== Proteins of ripe berry skin from the red grape 'Tenta', a vine of partly hybrid lineage (rows 1–188 of 941) ==

'Tenta' is a local red grape from ungrafted old vines in Campania. It was once thought to be related to the red-fleshed Teinturier vinifera variety, but it produces relatively high levels of anthocyanin 3,5-diglucosides, a sign of some American hybrid ancestry. Skins of ripe berries were analysed by shotgun proteomics with label-free quantification.

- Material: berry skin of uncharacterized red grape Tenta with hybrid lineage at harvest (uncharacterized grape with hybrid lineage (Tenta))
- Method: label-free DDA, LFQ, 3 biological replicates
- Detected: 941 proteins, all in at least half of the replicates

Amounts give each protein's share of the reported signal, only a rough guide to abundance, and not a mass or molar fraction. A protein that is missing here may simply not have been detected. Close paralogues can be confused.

1. grip31 – Putative ripening-related protein [4.7%]
2. VIT_04s0008g05010 – DUF642 domain-containing protein [2.5%]
3. MSA – MSA [2.5%]
4. VIT_08s0007g03830 – Fructose-bisphosphate aldolase [1.8%]
5. VIT_17s0000g10430 – Glyceraldehyde-3-phosphate dehydrogenase [1.7%]
6. VIT_08s0007g06040 – glucan endo-1,3-beta-D-glucosidase [1.7%]
7. VIT_13s0064g00460 – DUF642 domain-containing protein [1.7%]
8. VIT_19s0085g00370 – Phosphoglycerate kinase [1.6%]
9. PLD – Phospholipase D [1.5%]
10. VIT_05s0094g00350 – chitinase [1.4%]
11. VIT_04s0044g00710 – UTP--glucose-1-phosphate uridylyltransferase [1.4%]
12. PR10.2 – Pathogenesis-related protein 10 [1.3%]
13. VIT_12s0034g01970 – Cupin type-1 domain-containing protein [1.2%]
14. VIT_14s0108g01160 – Pro-resilin [1.2%]
15. VIT_08s0007g03960 – phosphopyruvate hydratase [1.1%]
16. VIT_18s0001g02510 – Protein disulfide-isomerase [1%]
17. VIT_03s0180g00070 – Cyclase-like protein 2 [0.93%]
18. 40N03_140 – Putative 2-3 biphosphoglycerate independant phosphoglycerate mutase [0.92%]
19. atp1 – ATP synthase subunit alpha [0.92%]
20. VIT_01s0011g05110 – Bet v I/Major latex protein domain-containing protein [0.83%]
21. VIT_12s0034g01870 – Cupin type-1 domain-containing protein [0.81%]
22. VIT_11s0016g03210 – NADP-dependent malic enzyme [0.79%]
23. J9QP40 – Polygalacturonase-inhibiting protein [0.72%]
24. VIT_16s0022g01770 – phosphopyruvate hydratase [0.7%]
25. grip32 – Putative ripening-related protein [0.68%]
26. VIT_18s0001g14400 – Peptidyl-prolyl cis-trans isomerase [0.68%]
27. VIT_15s0021g01330 – Nucleoside diphosphate kinase [0.65%]
28. VIT_16s0022g01440 – transketolase [0.63%]
29. VIT_18s0001g01130 – Expansin [0.62%]
30. VIT_07s0005g03360 – Malate dehydrogenase [0.62%]
31. VIT_13s0019g01430 – Heat shock cognate 70 kDa protein [0.55%]
32. VIT_01s0011g05370 – phosphoglucomutase (alpha-D-glucose-1,6-bisphosphate-dependent) [0.54%]
33. PIP1-3 – Putative aquaporin PIP1-3 [0.54%]
34. VIT_19s0090g00460 – aconitate hydratase [0.53%]
35. VIT_05s0077g00950 – ATP citrate synthase [0.52%]
36. VIT_19s0027g00760 – Tr-type G domain-containing protein [0.5%]
37. LOXA – Lipoxygenase [0.5%]
38. VITISV_022311 – Putative ripening-related protein [0.48%]
39. VIT_12s0057g01200 – Acetyl-CoA acetyltransferase, cytosolic 1 [0.46%]
40. VIT_02s0025g03600 – Glutathione peroxidase [0.46%]
41. VIT_13s0019g04470 – Adenosine kinase [0.4%]
42. VIT_15s0021g02700 – Expansin-B2 [0.4%]
43. VIT_05s0029g00310 – Serine hydroxymethyltransferase [0.39%]
44. VIT_14s0066g01320 – Formate dehydrogenase, mitochondrial [0.39%]
45. VIT_14s0030g00830 – superoxide dismutase [0.37%]
46. VIT_16s0022g00670 – Beta-fructofuranosidase [0.37%]
47. VITISV_038267 – protein disulfide-isomerase [0.36%]
48. VITISV_024931 – Protein kinase domain-containing protein [0.36%]
49. VIT_18s0041g00430 – Patellin-5 [0.34%]
50. VITISV_010455 – Phosphoprotein ECPP44 [0.34%]
51. VIT_09s0002g05940 – GTP-binding nuclear protein [0.34%]
52. VIT_08s0056g01570 – 5-methyltetrahydropteroyltriglutamate--homocysteine S-methyltransferase [0.33%]
53. atpA – ATP synthase subunit alpha, chloroplastic [0.33%]
54. VIT_17s0119g00050 – Uncharacterized protein [0.32%]
55. GSVIVT00023967001 – Peroxidase 4 [0.31%]
56. rbcL – Ribulose bisphosphate carboxylase large chain [0.3%]
57. VITISV_024204 – Superoxide dismutase [0.3%]
58. VIT_07s0005g00750 – Sucrose synthase [0.3%]
59. psbD – Photosystem II D2 protein [0.3%]
60. VIT_05s0020g00380 – Dihydrolipoyl dehydrogenase [0.3%]
61. TIL – Temperature-induced lipocalin [0.29%]
62. VIT_06s0004g08460 – CBS domain-containing protein [0.29%]
63. VIT_06s0004g00470 – Mitochondrial dicarboxylate/tricarboxylate transporter DTC [0.29%]
64. VIT_17s0000g03690 – Ribulose bisphosphate carboxylase small chain [0.29%]
65. VITISV_042205 – Water stress and hypersensitive response domain-containing protein [0.28%]
66. grip28 – Putative pectin methylesterase inhibitor [0.28%]
67. VIT_09s0054g00890 – V-type proton ATPase catalytic subunit A [0.28%]
68. VITISV_009897 – 4-hydroxy-4-methyl-2-oxoglutarate aldolase [0.28%]
69. VIT_01s0010g01130 – 6-phosphogluconate dehydrogenase, decarboxylating [0.27%]
70. VIT_13s0019g00510 – 2-oxoglutarate dehydrogenase, mitochondrial [0.27%]
71. psbC – Photosystem II CP43 reaction center protein [0.27%]
72. VIT_14s0108g01650 – mitochondrial processing peptidase [0.27%]
73. Prx – Peroxiredoxin [0.27%]
74. VIT_03s0038g01930 – Peptidyl-prolyl cis-trans isomerase [0.26%]
75. VIT_10s0003g01000 – Malate dehydrogenase [0.26%]
76. VIT_18s0001g14500 – Endoplasmin homolog [0.26%]
77. VIT_18s0001g12830 – mannan endo-1,4-beta-mannosidase [0.25%]
78. VIT_01s0011g00560 – Plasma membrane-associated cation-binding protein 1 [0.25%]
79. psbB – Photosystem II CP47 reaction center protein [0.24%]
80. VIT_14s0006g03230 – 14-3-3 protein 4 [0.24%]
81. VIT_18s0001g05530 – Annexin [0.24%]
82. ALDH2B8 – Mitochondrial aldehyde dehydrogenase 2B8 [0.24%]
83. VITISV_010727 – Chlorophyll a-b binding protein, chloroplastic [0.24%]
84. VITISV_041925 – Dienelactone hydrolase domain-containing protein [0.24%]
85. VIT_11s0118g00200 – Sucrose-phosphate synthase [0.24%]
86. ifrl5 – Isoflavone reductase-like protein 5 [0.23%]
87. VIT_04s0023g02050 – inorganic diphosphatase [0.23%]
88. VIT_14s0006g02020 – NADH dehydrogenase [ubiquinone] iron-sulfur protein 1, mitochondrial [0.22%]
89. VIT_03s0063g02610 – RRM domain-containing protein [0.22%]
90. VIT_18s0001g07240 – 14-3-3 domain-containing protein [0.22%]
91. VIT_19s0085g00380 – Phosphoglycerate kinase [0.22%]
92. VIT_05s0029g00330 – Adenosylhomocysteinase [0.21%]
93. VIT_01s0011g02200 – Glutamine synthetase [0.21%]
94. VIT_04s0079g00600 – Glutamate decarboxylase [0.21%]
95. Chi4D – Class IV chitinase [0.21%]
96. VIT_11s0052g01710 – Xylose isomerase [0.21%]
97. CaM – Calmodulin [0.21%]
98. VIT_07s0191g00090 – 14-3-3 domain-containing protein [0.21%]
99. VIT_14s0066g00960 – Glutaredoxin [0.21%]
100. VIT_18s0001g06330 – 14-3-3-like protein [0.21%]
101. VITISV_028800 – DUF3700 domain-containing protein [0.2%]
102. VITISV_043951 – Actin-7 [0.2%]
103. VIT_10s0003g02900 – Chlorophyll a-b binding protein, chloroplastic [0.2%]
104. VIT_13s0019g03860 – ATP synthase subunit d, mitochondrial [0.2%]
105. VIT_03s0038g03570 – L-ascorbate oxidase-like [0.19%]
106. TIP1 – Putative aquaporin TIP1 [0.19%]
107. VITISV_027630 – 33 kDa subunit of oxygen evolving system of photosystem II [0.19%]
108. VIT_03s0038g02760 – Vacuolar proton pump subunit B [0.19%]
109. VIT_05s0077g02140 – Uncharacterized protein [0.19%]
110. PPO1 – Polyphenol oxidase, chloroplastic [0.19%]
111. VIT_01s0010g02460 – Glyceraldehyde-3-phosphate dehydrogenase [0.19%]
112. VIT_12s0034g01140 – Basic blue protein [0.19%]
113. GS1-1 – Glutamine synthetase cytosolic isozyme 1 [0.18%]
114. VIT_05s0077g00690 – Galactokinase [0.18%]
115. VIT_03s0017g01760 – Gamma aminobutyrate transaminase 3, chloroplastic [0.18%]
116. VIT_07s0005g03790 – Succinate--CoA ligase [0.18%]
117. VIT_17s0000g03310 – Stromal 70 kDa heat shock-related protein, chloroplastic [0.18%]
118. VITISV_023565 – Chlorophyll a-b binding protein, chloroplastic [0.18%]
119. VIT_19s0014g04660 – NAD(P)H dehydrogenase (quinone) [0.18%]
120. psbA – Photosystem II protein D1 [0.18%]
121. VITISV_037578 – Uncharacterized protein [0.18%]
122. VIT_06s0004g03240 – Elongation factor 1-alpha [0.17%]
123. VIT_18s0001g02740 – Photosystem II 22 kDa protein, chloroplastic [0.17%]
124. VIT_05s0051g00340 – Chaperonin CPN60-2, mitochondrial [0.17%]
125. VITISV_012581 – Chalcone-flavonone isomerase family protein [0.17%]
126. VIT_02s0025g03280 – Puromycin-sensitive aminopeptidase [0.17%]
127. VIT_09s0002g00980 – Proteasome subunit alpha type [0.17%]
128. VIT_10s0003g04180 – CSC1-like protein ERD4 [0.17%]
129. VIT_17s0000g00920 – Glutamate decarboxylase [0.17%]
130. VIT_04s0008g01430 – Aminopeptidase [0.17%]
131. GSVIVT00034021001 – Small ribosomal subunit protein uS2 [0.17%]
132. VIT_05s0020g01170 – TCTP domain-containing protein [0.17%]
133. VIT_11s0016g02870 – Complex III subunit II [0.17%]
134. VIT_12s0028g01080 – 23 kDa subunit of oxygen evolving system of photosystem II [0.16%]
135. VIT_08s0007g08370 – Small ribosomal subunit protein uS5 [0.16%]
136. VIT_01s0011g04350 – Fructose-bisphosphate aldolase [0.16%]
137. VIT_07s0129g00170 – Mitochondrial outer membrane protein porin 2 [0.16%]
138. VIT_14s0108g00460 – Uncharacterized protein [0.16%]
139. VIT_17s0000g01540 – Translation elongation factor EF1B beta/delta subunit guanine nucleotide exchange domain-containing protein [0.16%]
140. VIT_17s0000g04910 – beta-aspartyl-peptidase [0.16%]
141. VIT_01s0011g01960 – Proteasome subunit alpha type [0.16%]
142. VITISV_030870 – Annexin [0.16%]
143. VIT_01s0146g00310 – Pyruvate dehydrogenase E1 component subunit beta [0.16%]
144. VIT_10s0003g00990 – pyruvate decarboxylase [0.15%]
145. VIT_08s0040g01700 – Isocitrate dehydrogenase [0.15%]
146. VIT_07s0031g01740 – ATP synthase 24 kDa subunit, mitochondrial [0.15%]
147. VIT_17s0000g02750 – Uncharacterized protein [0.15%]
148. VIT_01s0026g01650 – Mitochondrial outer membrane protein porin of 36 kDa [0.15%]
149. VIT_08s0007g04170 – Pyruvate kinase [0.15%]
150. VITISV_007438 – Proteasome subunit alpha type [0.15%]
151. VIT_13s0067g01840 – Ferritin [0.15%]
152. VIT_08s0007g02490 – thioredoxin-dependent peroxiredoxin [0.14%]
153. VIT_04s0023g01300 – Xaa-Pro aminopeptidase [0.14%]
154. SODCP – Superoxide dismutase [Cu-Zn], chloroplastic [0.14%]
155. HT6 – Putative hexose transporter [0.14%]
156. PFP-ALPHA – Pyrophosphate--fructose 6-phosphate 1-phosphotransferase subunit alpha [0.14%]
157. VIT_11s0016g03720 – Aspartate aminotransferase [0.14%]
158. VIT_11s0016g04970 – NADH-cytochrome b5 reductase [0.14%]
159. VIT_13s0019g00840 – UDP-glucuronate decarboxylase [0.14%]
160. Trxh2 – Thioredoxin [0.14%]
161. VIT_18s0001g09990 – Uncharacterized protein [0.13%]
162. VIT_09s0002g04680 – Heat shock 70 kDa protein 14 [0.13%]
163. VIT_09s0002g05250 – Aminotransferase class I/classII large domain-containing protein [0.13%]
164. VIT_09s0002g01800 – Acetyltransferase component of pyruvate dehydrogenase complex [0.13%]
165. VIT_11s0016g00900 – aldehyde dehydrogenase (NAD(+)) [0.13%]
166. VIT_04s0023g01650 – Succinate dehydrogenase [ubiquinone] flavoprotein subunit, mitochondrial [0.13%]
167. VIT_07s0005g00730 – Pectinesterase [0.13%]
168. VIT_00s0904g00010 – 16 kDa subunit of oxygen evolving system of photosystem II [0.13%]
169. VIT_08s0040g01480 – Cell division cycle protein 48-like [0.13%]
170. VIT_13s0156g00180 – Citrate synthase [0.13%]
171. VITISV_000267 – Aspartate aminotransferase [0.12%]
172. VIT_18s0001g02470 – L-ascorbate peroxidase [0.12%]
173. VIT_08s0040g01870 – 60S ribosomal protein L12 [0.12%]
174. VIT_10s0116g01210 – Aspartic proteinase A1 [0.12%]
175. VIT_17s0000g07300 – ATP synthase subunit gamma [0.12%]
176. VIT_01s0150g00400 – Calnexin-like 1 [0.12%]
177. VIT_02s0025g02140 – Luminal-binding protein 5 [0.12%]
178. VIT_06s0004g08150 – Trans-cinnamate 4-monooxygenase [0.12%]
179. VIT_18s0122g00960 – Glyceraldehyde-3-phosphate dehydrogenase [0.12%]
180. VIT_08s0040g00410 – Proteasome subunit alpha type [0.12%]
181. VIT_02s0087g00400 – Pectin acetylesterase [0.12%]
182. VIT_00s0220g00070 – Beta-glucosidase [0.12%]
183. VIT_13s0064g01050 – ADP/ATP translocase [0.12%]
184. VIT_12s0028g02180 – phosphoenolpyruvate carboxylase [0.12%]
185. VIT_04s0079g00530 – Isocitrate dehydrogenase [0.12%]
186. VIT_09s0002g00340 – alanine transaminase [0.12%]
187. VIT_13s0064g00970 – ATP synthase subunit O, mitochondrial [0.12%]
188. VIT_06s0061g00270 – RuBisCO large subunit-binding protein subunit alpha, chloroplastic [0.12%]

Ripening-related grip31 heads the list, followed by DUF642 cell-wall proteins and glycolytic enzymes. Defence proteins are well represented, including a beta-1,3-glucanase, chitinase, pathogenesis-related protein 10 and polygalacturonase-inhibiting protein. Lipoxygenase, which feeds the pathway to green-leaf volatiles, is also among the more abundant proteins.